# Protein abundance in untreated human MCF-7 breast cancer cells (1 h control) [1-321 of 4184]

MCF-7 is a luminal, oestrogen-receptor-positive human breast cancer cell line that is widely used as a model of epithelial breast tumours. These cells are the unstimulated control for a study of how several fibroblast growth factors signal through their receptors, harvested one hour after a mock treatment and analysed as whole-cell digests.

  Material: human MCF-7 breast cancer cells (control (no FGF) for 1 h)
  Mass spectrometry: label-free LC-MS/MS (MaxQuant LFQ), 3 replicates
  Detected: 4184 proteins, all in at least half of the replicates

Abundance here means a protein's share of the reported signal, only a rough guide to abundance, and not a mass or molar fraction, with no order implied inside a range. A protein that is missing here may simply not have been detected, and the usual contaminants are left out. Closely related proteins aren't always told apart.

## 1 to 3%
Gene,Accession
ACTG1,P63261
H2AC18/H2AC11/H2AC14/…,Q6FI13
H2BC9/H2BC15/H2BC4/…,Q93079
KRT18,P05783
KRT8,P05787

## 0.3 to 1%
Symbol,Accession
ALDOA,P04075
CALM3/CALM2/CALM1,P0DP25
CDC37,Q16543
CFL1,P23528
EEF1A1/EEF1A1P5,P68104
ENO1,P06733
GAPDH,P04406
H1-2,P16403
H3C15,Q71DI3
H4C1,P62805
HMGB1/HMGB1P1,P09429
HNRNPA2B1,P22626
HSP90AA1,P07900
HSP90AB1,P08238
HSPA1A/HSPA1B,P0DMV8
HSPA8,P11142
HSPB1,P04792
HSPD1,P10809
KRT19,P08727
MDH2,P40926
MIF,P14174
NME2,P22392
NPM1,P06748
PFN1,P07737
PKM,P14618
PPIA,P62937
PRDX1,Q06830
PRDX2,P32119
PREP,P48147
RPLP2,P05387
RPS18,P62269
RPS27A/UBC/UBB,P62979
TMSB10,P63313
TPI1,P60174
TUBA1B,P68363
TUBB,P07437
TUBB4B,P68371
TXN,P10599
YWHAE,P62258
YWHAZ,P63104

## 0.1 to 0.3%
Gene,Accession
AHCY,P23526
ALDOC,P09972
ANP32B,Q92688
ARF1/ARF3,P84077
ATP5F1A,P25705
ATP5F1B,P06576
BANF1,O75531
C1QBP,Q07021
CALR,P27797
CANX,P27824
CBX3,Q13185
CCT2,P78371
COX5B,P10606
CRABP2,P29373
CS,O75390
DBI,P07108
EEF1A2,Q05639
EEF1B2,P24534
EEF1D,P29692
EEF1G,P26641
EEF2,P13639
EIF4A1,P60842
EIF5A/EIF5AL1,P63241
ERH,P84090
FASN,P49327
FBP1,P09467
FKBP4,Q02790
FUS,P35637
G6PD,P11413
GLO1,Q04760
GPI,P06744
GSTM3,P21266
H1-5,P16401
H2AC21,Q8IUE6
H2AX,P16104
H2BC3/H2BC21/H2BC17/…,P33778
HDGF,P51858
HINT1,P49773
HMGB2,P26583
HMGN2,P05204
HNRNPA1/HNRNPA1L2,P09651
HNRNPA3,P51991
HNRNPC,P07910
HNRNPD,Q14103
HNRNPF,P52597
HNRNPK,P61978
HNRNPM,P52272
HNRNPU,Q00839
HSP90AB4P,Q58FF6
HSP90B1,P14625
HSPA9,P38646
HSPE1,P61604
LDHA,P00338
MTOR,P42345
MYL6,P60660
NACA,E9PAV3
NCL,P19338
NDUFA13,Q9P0J0
NME1,P15531
NUCKS1,Q9H1E3
P4HB,P07237
PARK7,Q99497
PCBP1,Q15365
PCBP2,Q15366
PEBP1,P30086
PGAM1,P18669
PGK1,P00558
PPA1,Q15181
PPIB,P23284
PRDX6,P30041
PRKCSH,P14314
PRKDC,P78527
PSMA5,P28066
PTGES3,Q15185
PTMA,P06454
PTMS,P20962
RAB1A,P62820
RACK1,P63244
RAN,P62826
RNF40,O75150
RPL11,P62913
RPL12,P30050
RPL23A,P62750
RPLP0/RPLP0P6,P05388
RPLP1,P05386
RPS12,P25398
RPS14,P62263
RPS19,P39019
RPS20,P60866
RPS21,P63220
RPS25,P62851
RPS3,P23396
RPS3A,P61247
RPSA,P08865
S100A11,P31949
S100A6,P06703
SET,Q01105
SFN,P31947
SFPQ,P23246
SLC25A3,Q00325
SLC25A5,P05141
SLC25A6,P12236
SLC3A2,P08195
SNRPD2,P62316
SOD1,P00441
SRSF2,Q01130
STIP1,P31948
SUMO2,P61956
TAGLN2,P37802
TKT,P29401
TPM4,P67936
TPT1,P13693
TRIM28,Q13263
TRIM4,Q9C037
TUFM,P49411
YBX1,P67809
YWHAB,P31946
YWHAG,P61981

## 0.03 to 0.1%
Gene,Accession
ACLY,P53396
ACTN4,O43707
ADAR,P55265
ALYREF,Q86V81
ANP32A,P39687
ANXA2/ANXA2P2,P07355
ANXA5,P08758
APRT,P07741
ATIC,P31939
BCAP31,P51572
BLVRB,P30043
BTF3,P20290
CAND1,Q86VP6
CBR1,P16152
CCT3,P49368
CCT4,P50991
CCT5,P48643
CCT6A,P40227
CCT7,Q99832
CKMT1A,P12532
CLIC1,O00299
CLTC,Q00610
COMT,P21964
COX4I1,P13073
COX5A,P20674
CSE1L,P55060
DDX39B,Q13838
DDX5,P17844
DHX9,Q08211
DLD,P09622
DSTN,P60981
DYM,Q7RTS9
DYNLL1,P63167
ECHS1,P30084
EIF4H,Q15056
ENSA,O43768
ESD,P10768
ETFB,P38117
FKBP1A,P62942
G3BP1,Q13283
GANAB,Q14697
GDI2,P50395
GGCT,O75223
GNB2,P62879
GNPNAT1,Q96EK6
GOT2,P00505
H2AZ2/H2AZ1,Q71UI9
HNRNPA0,Q13151
HNRNPAB,Q99729
HNRNPH1,P31943
HNRNPL,P14866
HSPA5,P11021
IDH2,P48735
ISOC1,Q96CN7
KIFC1,Q9BW19
LGALS1,P09382
LMNA,P02545
LMNB1,P20700
MAT2A,P31153
MATR3,P43243
MDH1,P40925
MT-CO2,P00403
MTHFD1,P11586
MTPN,P58546
MYO1C,O00159
NAP1L1,P55209
NDUFA4,O00483
NDUFB5,O43674
NHERF1,O14745
NQO1,P15559
NUTF2,P61970
PA2G4,Q9UQ80
PABPC1/PABPC3,P11940
PAICS,P22234
PCNA,P12004
PDIA3,P30101
PDIA4,P13667
PFDN2,Q9UHV9
PFKM,P08237
PGD,P52209
PHB1,P35232
PHB2,Q99623
PPP2R1A,P30153
PRDX3,P30048
PRDX5,P30044
PRMT1,Q99873
PRMT5,O14744
PSMB2,P49721
PSMD11,O00231
PTBP1,P26599
RAB11B/RAB11A,Q15907
RAB14,P61106
RAB1B,Q9H0U4
RAB6A,P20340
RAD23B,P54727
RANBP1,P43487
REEP5,Q00765
RHOA,P61586
RMDN1,Q96DB5
RPL10A,P62906
RPL13,P26373
RPL17,P18621
RPL18,Q07020
RPL21,P46778
RPL22,P35268
RPL23,P62829
RPL24,P83731
RPL26,P61254
RPL27A,P46776
RPL29,P47914
RPL30,P62888
RPL31,P62899
RPL38,P63173
RPL4,P36578
RPL5,P46777
RPL6,Q02878
RPL7A,P62424
RPS10,P46783
RPS11,P62280
RPS13,P62277
RPS15A,P62244
RPS17,P08708
RPS2,P15880
RPS26/RPS26P11,P62854
RPS27,P42677
RPS28,P62857
RPS4X,P62701
RPS5,P46782
RPS6,P62753
RPS7,P62081
RPS9,P46781
S100A13,Q99584
SERBP1,Q8NC51
SERPINH1,P50454
SNRPG/SNRPGP15,P62308
SRSF3,P84103
SSBP1,Q04837
STMN1,P16949
SUB1,P53999
SYNCRIP,O60506
TALDO1,P37837
TCERG1,O14776
TCP1,P17987
TMPO,P42166
TMSB4X,P62328
TPM3,P06753
TUBA1C,Q9BQE3
TXNL1,O43396
UBE2L3/UBE2L5,P68036
UBE2N/UBE2NL,P61088
UQCRC2,P22695
VCP,P55072
VDAC1,P21796
VDAC2,P45880
XRCC5,P13010
XRCC6,P12956
YWHAH,Q04917
YWHAQ,P27348

The most abundant proteins are the simple-epithelium keratins 8, 18 and 19, which mark the luminal origin of MCF-7, together with histones, actin, translation elongation factor 1-alpha, glycolytic enzymes and chaperones.